# ABRAXAS2 Abraxas 2, BRISC complex subunit, Chlorocebus sabaeus [A0A0D9QWW3]

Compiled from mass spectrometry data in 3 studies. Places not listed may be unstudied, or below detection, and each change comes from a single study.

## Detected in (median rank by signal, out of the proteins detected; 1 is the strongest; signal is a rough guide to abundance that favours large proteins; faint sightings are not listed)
- Vero E6 cells | rank 2400 of 6100 (1 study)
- Vero E6 cells (Chlorocebus sabaeus with Severe acute respiratory syndrome coronavirus 2) | rank 2300 of 5300 (2 studies)
- COS-7 cells | rank 3900 of 7900 (1 study)